Glycine max GLYMA_08G042400 (Aminoacyl-transfer RNA synthetases class-II family profile domain-containing protein)

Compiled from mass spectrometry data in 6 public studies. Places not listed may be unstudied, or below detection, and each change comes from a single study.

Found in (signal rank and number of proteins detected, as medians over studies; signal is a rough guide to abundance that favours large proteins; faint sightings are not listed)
radicle [#1000 of 3100 (1 study)]
leaf [#1300 of 4500 (2 studies, 1000 to 1600)]
tofu [#740 of 1300 (1 study)]
alternative protein food [#2000 of 4300 (1 study)]
seed [#2400 of 3500 (1 study)]